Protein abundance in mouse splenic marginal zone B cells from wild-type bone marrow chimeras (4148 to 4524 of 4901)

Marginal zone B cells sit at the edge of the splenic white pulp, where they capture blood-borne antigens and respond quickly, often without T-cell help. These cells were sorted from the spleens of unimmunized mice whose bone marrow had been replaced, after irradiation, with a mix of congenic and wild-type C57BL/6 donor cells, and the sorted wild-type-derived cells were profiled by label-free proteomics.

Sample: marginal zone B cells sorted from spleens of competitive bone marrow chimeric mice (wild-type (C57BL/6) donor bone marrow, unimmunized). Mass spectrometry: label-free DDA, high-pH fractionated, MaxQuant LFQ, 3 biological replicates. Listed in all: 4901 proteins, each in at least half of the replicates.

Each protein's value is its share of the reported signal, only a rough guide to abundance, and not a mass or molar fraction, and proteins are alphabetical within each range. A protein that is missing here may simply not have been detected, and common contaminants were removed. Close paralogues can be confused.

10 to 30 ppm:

| Gene | Protein |
| --- | --- |
| Akap9 | A-kinase anchor protein 9 |
| Ano10 | Anoctamin-10 |
| Brd1 | Bromodomain-containing protein 1 |
| Cog2 | Conserved oligomeric Golgi complex subunit 2 |
| Cog6 | Conserved oligomeric Golgi complex subunit 6 |
| Cryz | Quinone oxidoreductase |
| Fabp5 | Fatty acid-binding protein 5 |
| Gdap2 | Ganglioside-induced differentiation-associated protein 2 |
| Inpp5k | Inositol polyphosphate 5-phosphatase K |
| Kbtbd4 | Kelch repeat and BTB domain-containing protein 4 |
| Med24 | Mediator of RNA polymerase II transcription subunit 24 |
| Med8 | Mediator of RNA polymerase II transcription subunit 8 |
| Mtmr9 | Myotubularin-related protein 9 |
| N4bp2 | NEDD4-binding protein 2-like 2 |
| Paxx | Protein PAXX |
| Pdxdc1 | Pyridoxal-dependent decarboxylase domain-containing protein 1 |
| Pigk | GPI-anchor transamidase |
| Prmt7 | Protein arginine N-methyltransferase 7 |
| Rbmx | RNA-binding motif protein, X chromosome |
| Rtf2 | Replication termination factor 2 |
| Senp3 | Sentrin-specific protease 3 |
| Shoc2 | Leucine-rich repeat protein SHOC-2 |
| Tmed4 | Transmembrane emp24 domain-containing protein 4 |
| Tmem186 | Transmembrane protein 186 |
| Tomm22 | Mitochondrial import receptor subunit TOM22 homolog |
| Trub1 | Pseudouridylate synthase TRUB1 |
| Xpa | DNA repair protein complementing XP-A cells homolog |
| Ythdf1 | YTH domain-containing family protein 1 |

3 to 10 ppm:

| Gene name | Name |
| --- | --- |
| Aasdh | Beta-alanine-activating enzyme |
| Abhd16a | Phosphatidylserine lipase ABHD16A |
| Adat1 | tRNA-specific adenosine deaminase 1 |
| Adat2 | tRNA-specific adenosine deaminase 2 |
| Afg3l1 | Mitochondrial inner membrane m-AAA protease component AFG3L1 |
| Ahnak | AHNAK nucleoprotein |
| Aida | Axin interactor, dorsalization-associated protein |
| Akap11 | A kinase anchor protein 11 |
| Alg1 | Chitobiosyldiphosphodolichol beta-mannosyltransferase |
| Alkbh3 | Alpha-ketoglutarate-dependent dioxygenase alkB homolog 3 |
| Alkbh7 | Alpha-ketoglutarate-dependent dioxygenase alkB homolog 7, mitochondrial |
| Anapc7 | Anaphase-promoting complex subunit 7 |
| Ankrd54 | Ankyrin repeat domain-containing protein 54 |
| Ap1s1 | AP-1 complex subunit sigma-1A |
| Ap3s1 | AP-3 complex subunit sigma-1 |
| Aplf | Aprataxin and PNK-like factor |
| Arg1 | Arginase-1 |
| Arhgef18 | Rho guanine nucleotide exchange factor 18 |
| Arl3 | ADP-ribosylation factor-like protein 3 |
| Asah1 | Acid ceramidase |
| Ascc1 | Activating signal cointegrator 1 complex subunit 1 |
| Ascc3 | Activating signal cointegrator 1 complex subunit 3 |
| Atg4b | Cysteine protease ATG4B |
| Atp2b1 | Plasma membrane calcium-transporting ATPase 1 |
| Atp2c1 | Calcium-transporting ATPase type 2C member 1 |
| Atp6ap1 | V-type proton ATPase subunit S1 |
| Atp6ap2 | Renin receptor |
| Baz2a | Bromodomain adjacent to zinc finger domain protein 2A |
| Bcas3 | BCAS3 microtubule associated cell migration factor |
| Bicra | BRD4-interacting chromatin-remodeling complex-associated protein |
| Bicral | BRD4-interacting chromatin-remodeling complex-associated protein-like |
| Birc6 | Dual E2 ubiquitin-conjugating enzyme/E3 ubiquitin-protein ligase BIRC6 |
| Bltp3b | Bridge-like lipid transfer protein family member 3B |
| Bola3 | BolA-like protein 3 |
| Brat1 | Integrator complex assembly factor BRAT1 |
| Brd9 | Bromodomain-containing protein 9 |
| C2cd5 | C2 domain-containing protein 5 |
| Caap1 | Caspase activity and apoptosis inhibitor 1 |
| Card6 | Caspase recruitment domain family, member 6 |
| Casp9 | Caspase-9 |
| Ccdc117 | Coiled-coil domain-containing protein 117 |
| Ccdc71l | Coiled-coil domain containing 71 like |
| Ccdc90b | Coiled-coil domain-containing protein 90B, mitochondrial |
| Cdc123 | Translation initiation factor eIF2 assembly protein |
| Cdca7l | Cell division cycle-associated 7-like protein |
| Cdk17 | Cyclin-dependent kinase 17 |
| Cdkal1 | Threonylcarbamoyladenosine tRNA methylthiotransferase |
| Cdyl | Chromodomain Y-like protein |
| Cenpu | Centromere protein U |
| Cep120 | Centrosomal protein of 120 kDa |
| Cep192 | Centrosomal protein 192 |
| Ciao3 | Cytosolic iron-sulfur assembly component 3 |
| Clasp1 | CLIP-associating protein 1 |
| Clu | Clusterin |
| Coa6 | Cytochrome c oxidase assembly factor 6 homolog |
| Coa7 | Cytochrome c oxidase assembly factor 7 |
| Cog3 | Conserved oligomeric Golgi complex subunit 3 |
| Commd9 | COMM domain-containing protein 9 |
| Crbn | Protein cereblon |
| Cript | Cysteine-rich PDZ-binding protein |
| Crtc1 | CREB-regulated transcription coactivator 1 |
| Cul4a | Cullin-4A |
| Cux1 | Protein CASP |
| Cyb5r1 | NADH-cytochrome b5 reductase 1 |
| Cyhr1 | Cysteine and histidine-rich protein 1 |
| Daglb | Diacylglycerol lipase-beta |
| Ddx60 | DExD/H box helicase 60 |
| Dennd6a | Protein DENND6A |
| Dgka | Diacylglycerol kinase alpha |
| Diaph2 | Protein diaphanous homolog 2 |
| Dnajb4 | DnaJ homolog subfamily B member 4 |
| Dnajc1 | DnaJ homolog subfamily C member 1 |
| Dnajc17 | DnaJ homolog subfamily C member 17 |
| Dtx1 | E3 ubiquitin-protein ligase DTX1 |
| Dynlt1 | Dynein light chain Tctex-type 1 |
| Eif4e2 | Eukaryotic translation initiation factor 4E type 2 |
| Elf2 | ETS-related transcription factor Elf-2 |
| Elk3 | ETS domain-containing protein Elk-3 |
| Elp5 | Elongator complex protein 5 |
| Epc1 | Enhancer of polycomb homolog 1 |
| Ergic2 | Endoplasmic reticulum-Golgi intermediate compartment protein 2 |
| Ess2 | Splicing factor ESS-2 homolog |
| Fadd | FAS-associated death domain protein |
| Fam118b | Protein FAM118B |
| Fam151b | Protein FAM151B |
| Fars2 | Phenylalanine--tRNA ligase, mitochondrial |
| Fastkd2 | FAST kinase domain-containing protein 2, mitochondrial |
| Fbxo3 | F-box only protein 3 |
| Fig4 | Polyphosphoinositide phosphatase |
| Fiz1 | Flt3-interacting zinc finger protein 1 |
| Flot2 | Flotillin-2 |
| Fxr2 | RNA-binding protein FXR2 |
| Gatb | Glutamyl-tRNA(Gln) amidotransferase subunit B, mitochondrial |
| Gcfc2 | Intron Large complex component GCFC2 |
| Gemin4 | Gem (Nuclear organelle) associated protein 4 |
| Gga3 | ADP-ribosylation factor-binding protein GGA3 |
| Gigyf1 | GRB10-interacting GYF protein 1 |
| Gipc1 | PDZ domain-containing protein GIPC1 |
| Git1 | ARF GTPase-activating protein GIT1 |
| Gnpda2 | Glucosamine-6-phosphate deaminase 2 |
| Golph3l | Golgi phosphoprotein 3-like |
| Gosr1 | Golgi SNAP receptor complex member 1 |
| Gpn1 | GPN-loop GTPase 1 |
| Gpr89 | Golgi pH regulator |
| Grn | Progranulin |
| Gstm1 | Glutathione S-transferase Mu 1 |
| Gtf2e2 | General transcription factor IIE subunit 2 |
| Gtf2h1 | General transcription factor IIH subunit 1 |
| Gtpbp3 | 5-taurinomethyluridine-[tRNA] synthase subunit GTPB3, mitochondrial |
| Gtpbp8 | GTP-binding protein 8 |
| Guf1 | Translation factor Guf1, mitochondrial |
| Haus6 | HAUS augmin-like complex, subunit 6 |
| Heatr6 | HEAT repeat-containing protein 6 |
| Hells | Lymphocyte-specific helicase |
| Hira | Protein HIRA |
| Hmgxb4 | High mobility group protein 2-like 1 |
| Hps5 | BLOC-2 complex member HPS5 |
| Hspa2 | Heat shock-related 70 kDa protein 2 |
| Htatip2 | Protein HTATIP2 |
| Hycc1 | Hyccin |
| Ifrd2 | Interferon-related developmental regulator 2 |
| Il4i1 | L-amino-acid oxidase |
| Inf2 | Inverted formin-2 |
| Ing3 | Inhibitor of growth protein 3 |
| Ino80 | Chromatin-remodeling ATPase INO80 |
| Ino80c | INO80 complex subunit C |
| Ints15 | Integrator complex subunit 15 |
| Ipo8 | Importin-8 |
| Irf2 | Interferon regulatory factor 2 |
| Itch | E3 ubiquitin-protein ligase Itchy |
| Jakmip1 | Janus kinase and microtubule-interacting protein 1 |
| Jmjd1c | Probable JmjC domain-containing histone demethylation protein 2C |
| Jmjd6 | Bifunctional arginine demethylase and lysyl-hydroxylase JMJD6 |
| Kat2a | Histone acetyltransferase KAT2A |
| Kdm1b | Lysine-specific histone demethylase 1B |
| Kdm6a | Lysine-specific demethylase 6A |
| Keap1 | Kelch-like ECH-associated protein 1 |
| Kiaa2013 | Uncharacterized protein KIAA2013 |
| Klhdc4 | Kelch domain-containing protein 4 |
| Klhl36 | Kelch-like protein 36 |
| Kpna2 | Importin subunit alpha-1 |
| Lamtor5 | Ragulator complex protein LAMTOR5 |
| Larp4b | La-related protein 4B |
| Leng1 | Leukocyte receptor cluster member 1 homolog |
| Leng8 | Leukocyte receptor cluster member 8 homolog |
| Lig1 | DNA ligase 1 |
| Limk2 | LIM domain kinase 2 |
| Lipa | Lysosomal acid lipase/cholesteryl ester hydrolase |
| Lrrc20 | Leucine-rich repeat-containing protein 20 |
| Lrrk1 | Leucine-rich repeat serine/threonine-protein kinase 1 |
| Lsm1 | U6 snRNA-associated Sm-like protein LSm1 |
| Ltn1 | E3 ubiquitin-protein ligase listerin |
| Ltv1 | Protein LTV1 homolog |
| Macir | Macrophage immunometabolism regulator |
| Map3k3 | Mitogen-activated protein kinase kinase kinase 3 |
| Mapk7 | Mitogen-activated protein kinase 7 |
| Mdm1 | Nuclear protein MDM1 |
| Med12 | Mediator of RNA polymerase II transcription subunit 12 |
| Med14 | Mediator of RNA polymerase II transcription subunit 14 |
| Med23 | Mediator of RNA polymerase II transcription subunit 23 |
| Med27 | Mediator of RNA polymerase II transcription subunit 27 |
| Med4 | Mediator of RNA polymerase II transcription subunit 4 |
| Mindy2 | Ubiquitin carboxyl-terminal hydrolase MINDY-2 |
| Mki67 | Proliferation marker protein Ki-67 |
| Mlh1 | DNA mismatch repair protein Mlh1 |
| Mlst8 | Target of rapamycin complex subunit LST8 |
| Mocs1 | Molybdenum cofactor biosynthesis protein 1 |
| Mrgbp | MRG/MORF4L-binding protein |
| Mroh1 | Maestro heat-like repeat-containing protein family member 1 |
| Mrpl47 | Large ribosomal subunit protein uL29m |
| Msh3 | DNA mismatch repair protein Msh3 |
| Mtg1 | Mitochondrial ribosome-associated GTPase 1 |
| Mtmr12 | Myotubularin-related protein 12 |
| Mtmr6 | Phosphatidylinositol-3,5-bisphosphate 3-phosphatase MTMR6 |
| Myo1f | Unconventional myosin-If |
| Mysm1 | Deubiquitinase MYSM1 |
| N4bp2l2 | NEDD4-binding protein 2-like 2 |
| Naa35 | N-alpha-acetyltransferase 35, NatC auxiliary subunit |
| Nadsyn1 | Glutamine-dependent NAD(+) synthetase |
| Naglu | Alpha-N-acetylglucosaminidase |
| Nars2 | Asparaginyl-tRNA synthetase |
| Nbeal2 | Neurobeachin-like protein 2 |
| Ncdn | Neurochondrin |
| Ncoa2 | Nuclear receptor coactivator 2 |
| Ndufaf1 | Complex I intermediate-associated protein 30, mitochondrial |
| Nedd1 | Protein NEDD1 |
| Nemp1 | Nuclear envelope integral membrane protein 1 |
| Nepro | Nucleolus and neural progenitor protein |
| Nfya | Nuclear transcription factor Y subunit alpha |
| Nkrf | NF-kappa-B-repressing factor |
| Nme7 | Nucleoside diphosphate kinase homolog 7 |
| Notch2 | Neurogenic locus notch homolog protein 2 |
| Nsun5 | 28S rRNA (cytosine-C(5))-methyltransferase |
| Nsun6 | tRNA (cytosine(72)-C(5))-methyltransferase NSUN6 |
| Ntmt1 | N-terminal Xaa-Pro-Lys N-methyltransferase 1 |
| Nufip2 | FMR1-interacting protein NUFIP2 |
| Nup42 | Nucleoporin NUP42 |
| Optn | Optineurin |
| Orc2 | Origin recognition complex subunit 2 |
| Orc3 | Origin recognition complex subunit 3 |
| Otud6b | Deubiquitinase OTUD6B |
| Oxnad1 | Oxidoreductase NAD-binding domain-containing protein 1 |
| Pacc1 | Proton-activated chloride channel |
| Pank4 | 4'-phosphopantetheine phosphatase |
| Patl1 | Protein PAT1 homolog 1 |
| Paxip1 | PAX-interacting protein 1 |
| Pcm1 | Pericentriolar material 1 protein |
| Pdcd2 | Programmed cell death protein 2 |
| Pdcl | Phosducin-like protein |
| Pdlim7 | PDZ and LIM domain protein 7 |
| Pdp1 | [Pyruvate dehydrogenase [acetyl-transferring]]-phosphatase 1, mitochondrial |
| Pdxp | Chronophin |
| Pecr | Peroxisomal trans-2-enoyl-CoA reductase |
| Pex11b | Peroxisomal membrane protein 11B |
| Pfn2 | Profilin-2 |
| Pgghg | Protein-glucosylgalactosylhydroxylysine glucosidase |
| Phf12 | PHD finger protein 12 |
| Phf20l1 | PHD finger protein 20-like protein 1 |
| Phkb | Phosphorylase b kinase regulatory subunit beta |
| Phospho2 | Pyridoxal phosphate phosphatase PHOSPHO2 |
| Pigb | GPI alpha-1,2-mannosyltransferase 3 |
| Pikfyve | 1-phosphatidylinositol 3-phosphate 5-kinase |
| Plcl2 | Inactive phospholipase C-like protein 2 |
| Pofut1 | GDP-fucose protein O-fucosyltransferase 1 |
| Pola1 | DNA polymerase alpha catalytic subunit |
| Polm | DNA-directed DNA/RNA polymerase mu |
| Pot1 | Protection of telomeres protein 1 |
| Ppfia1 | Ppfia1 protein |
| Ppp1r14b | Protein phosphatase 1 regulatory subunit 14B |
| Ppp4r1 | Serine/threonine-protein phosphatase 4 regulatory subunit 1 |
| Pptc7 | Protein phosphatase PTC7 homolog |
| Prdm10 | PR domain zinc finger protein 10 |
| Prim2 | DNA primase large subunit |
| Prkca | Protein kinase C alpha type |
| Prkci | Protein kinase C iota type |
| Prr12 | Proline-rich protein 12 |
| Prr14 | Proline-rich protein 14 |
| Ptcd2 | Pentatricopeptide repeat-containing protein 2, mitochondrial |
| Ptpn14 | Tyrosine-protein phosphatase non-receptor type 14 |
| Ptpn22 | Tyrosine-protein phosphatase non-receptor type 22 |
| Q3U6N9 | UPF0488 protein C8orf33 homolog |
| Q5XFZ0 | UPF0711 protein C18orf21 homolog |
| Q9CYI0 | Protein Njmu-R1 |
| Rab28 | Ras-related protein Rab-28 |
| Rabep1 | Rab GTPase-binding effector protein 1 |
| Rabepk | Rab9 effector protein with kelch motifs |
| Rabl3 | Rab-like protein 3 |
| Rabl6 | Rab-like protein 6 |
| Rai1 | Retinoic acid-induced protein 1 |
| Rasa1 | Ras GTPase-activating protein 1 |
| Rbms1/Rbms3 | RNA-binding motif, single-stranded-interacting protein 1 |
| Rbmx2 | RNA-binding motif protein, X-linked 2 |
| Rest | RE1-silencing transcription factor |
| Rif1 | Telomere-associated protein RIF1 |
| Rmdn3 | Regulator of microtubule dynamics protein 3 |
| Rnf14 | E3 ubiquitin-protein ligase RNF14 |
| Rnf25 | E3 ubiquitin-protein ligase RNF25 |
| Rnf7 | RING-box protein 2 |
| Rras | Ras-related protein R-Ras |
| Rreb1 | Ras-responsive element-binding protein 1 |
| Rrm2b | Ribonucleoside-diphosphate reductase subunit M2 B |
| Rsrc2 | Arginine/serine-rich coiled-coil protein 2 |
| S100pbp | S100P-binding protein |
| Samd9l | Sterile alpha motif domain-containing protein 9-like |
| Sbf1 | Myotubularin-related protein 5 |
| Scrib | Protein scribble homolog |
| Sergef | Secretion-regulating guanine nucleotide exchange factor |
| Setd1b | Histone-lysine N-methyltransferase SETD1B |
| Sharpin | Sharpin |
| Slc1a5 | Neutral amino acid transporter B(0) |
| Slc25a10 | Mitochondrial dicarboxylate carrier |
| Slc30a6 | Zinc transporter 6 |
| Smg5 | Nonsense-mediated mRNA decay factor SMG5 |
| Smg6 | Telomerase-binding protein EST1A |
| Smpd2 | Sphingomyelin phosphodiesterase 2 |
| Smyd3 | Histone-lysine N-methyltransferase SMYD3 |
| Spg11 | Spatacsin |
| Spns1 | Protein spinster homolog 1 |
| Spty2d1 | Protein SPT2 homolog |
| Srd5a3 | Polyprenal reductase |
| Srpk2 | SRSF protein kinase 2 |
| Stau1 | Double-stranded RNA-binding protein Staufen homolog 1 |
| Supt7l | STAGA complex 65 subunit gamma |
| Syne1 | Nesprin-1 |
| Tacc1 | Transforming acidic coiled-coil-containing protein 1 |
| Taf2 | Transcription initiation factor TFIID subunit 2 |
| Taf8 | Transcription initiation factor TFIID subunit 8 |
| Tbc1d10b | TBC1 domain family member 10B |
| Tbc1d13 | TBC1 domain family member 13 |
| Tbc1d20 | TBC1 domain family member 20 |
| Tbc1d8b | TBC1 domain family member 8B |
| Tbck | TBC domain-containing protein kinase-like protein |
| Tceanc2 | Transcription elongation factor A N-terminal and central domain-containing protein 2 |
| Tcf20 | Transcription factor 20 |
| Tdp2 | Tyrosyl-DNA phosphodiesterase 2 |
| Tdrd3 | Tudor domain-containing protein 3 |
| Tecpr1 | Tectonin beta-propeller repeat-containing protein 1 |
| Tefm | Transcription elongation factor, mitochondrial |
| Tent2 | Poly(A) RNA polymerase GLD2 |
| Tfb1m | Dimethyladenosine transferase 1, mitochondrial |
| Tgfbr2 | TGF-beta receptor type-2 |
| Tgm2 | Protein-glutamine gamma-glutamyltransferase 2 |
| Tgs1 | Trimethylguanosine synthase |
| Thada | tRNA (32-2'-O)-methyltransferase regulator THADA |
| Timm21 | Mitochondrial import inner membrane translocase subunit Tim21 |
| Tmem106b | Transmembrane protein 106B |
| Tmem126b | Complex I assembly factor TMEM126B, mitochondrial |
| Tmem131l | Transmembrane protein 131-like |
| Tmf1 | TATA element modulatory factor |
| Tnks1bp1 | 182 kDa tankyrase-1-binding protein |
| Top3b | DNA topoisomerase 3-beta-1 |
| Tor1aip2 | Torsin-1A-interacting protein 2 |
| Tpst2 | Protein-tyrosine sulfotransferase 2 |
| Trappc9 | Trafficking protein particle complex subunit 9 |
| Trim30a | Tripartite motif-containing protein 30A |
| Trim32 | E3 ubiquitin-protein ligase TRIM32 |
| Trip11 | Thyroid hormone receptor interactor 11 |
| Trmt1 | tRNA (guanine(26)-N(2))-dimethyltransferase |
| Trmu | Mitochondrial tRNA-specific 2-thiouridylase 1 |
| Tsen54 | tRNA-splicing endonuclease subunit Sen54 |
| Tspan14 | Tetraspanin-14 |
| Ttf1 | Transcription termination factor 1 |
| Tyw1 | S-adenosyl-L-methionine-dependent tRNA 4-demethylwyosine synthase TYW1 |
| Ubap2 | Ubiquitin-associated protein 2 |
| Ube2e3/Ube2e2 | Ubiquitin-conjugating enzyme E2 E3 |
| Uchl1 | Ubiquitin carboxyl-terminal hydrolase isozyme L1 |
| Ugdh | UDP-glucose 6-dehydrogenase |
| Ulk3 | Serine/threonine-protein kinase ULK3 |
| Unc45a | Protein unc-45 homolog A |
| Uqcc2 | Ubiquinol-cytochrome c reductase complex assembly factor 2 |
| Uros | Uroporphyrinogen-III synthase |
| Usp11 | Ubiquitin carboxyl-terminal hydrolase 11 |
| Usp36 | Ubiquitin carboxyl-terminal hydrolase 36 |
| Uvssa | UV-stimulated scaffold protein A |
| Vps8 | Vacuolar protein sorting-associated protein 8 homolog |
| Wdr45b | WD repeat domain phosphoinositide-interacting protein 3 |
| Wdr48 | WD repeat-containing protein 48 |
| Wwp2 | NEDD4-like E3 ubiquitin-protein ligase WWP2 |
| Xrcc4 | DNA repair protein XRCC4 |
| Xxylt1 | Xyloside xylosyltransferase 1 |
| Ythdc2 | 3'-5' RNA helicase YTHDC2 |
| Zbtb21 | Zinc finger and BTB domain containing 21 |
| Zbtb7a | Zinc finger and BTB domain-containing protein 7A |
| Zfp36l1 | mRNA decay activator protein ZFP36L1 |
| Zfpl1 | Zinc finger protein-like 1 |
| Zfyve26 | Zinc finger FYVE domain-containing protein 26 |
| Znf771 | Zinc finger protein 771 |
| Znf865 | Zinc finger protein 865 |
| Zscan21 | Zinc finger and SCAN domain-containing protein 21 |